# AKR1A1, Aldo-keto reductase family 1 member A1, Gallus gallus

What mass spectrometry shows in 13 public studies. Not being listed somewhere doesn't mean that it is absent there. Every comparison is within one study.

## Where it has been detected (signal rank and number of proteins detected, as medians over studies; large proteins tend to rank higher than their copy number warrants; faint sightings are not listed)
• DF-1 cells	no. 230 of 2800 (1 study)
• DF-1 cells (Gallus gallus with Infectious bursal disease virus)	no. 250 of 2900 (1 study)
• brain	no. 400 of 6300 (1 study)
• midbrain	no. 600 of 5800 (1 study)
• chondrogenic micromass culture	no. 720 of 5900 (1 study)
• liver	no. 540 of 3300 (2 studies, 420 to 660)
• DT40 cells	no. 780 of 5100 (2 studies, 680 to 880)
• bursa of Fabricius (Gallus gallus with Reticuloendotheliosis virus)	no. 960 of 5600 (1 study)
• skeletal muscle	no. 450 of 1000 (1 study)
• embryonic fibroblasts	no. 760 of 2300 (1 study)
• breast muscle	no. 730 of 1300 (1 study)
• upper beak epithelium	no. 800 of 1500 (1 study)

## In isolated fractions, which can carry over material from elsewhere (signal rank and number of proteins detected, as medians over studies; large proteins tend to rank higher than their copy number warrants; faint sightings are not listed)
• DT40 cells, chromatin	no. 500 of 4200 (1 study)

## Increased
• day 15 vs day 1 of chondrogenic culture [chondrogenic micromass cultures from chicken embryonic limb bud chondroprogenitor cells]: 3× (n=3)
• day 6 vs day 1 of chondrogenic culture [chondrogenic micromass cultures from chicken embryonic limb bud chondroprogenitor cells]: 2.6× (n=3)

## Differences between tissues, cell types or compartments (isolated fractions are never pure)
• egg tooth vs upper beak epithelium [Gallus gallus]: 5.4× lower (n=3)
• migrasomes (collagen) vs cell body [Gallus gallus embryo cells]: 1.6× lower (n=3)
• migrasomes (trypsin) vs cell body [Gallus gallus embryo cells]: 1.6× lower (n=2)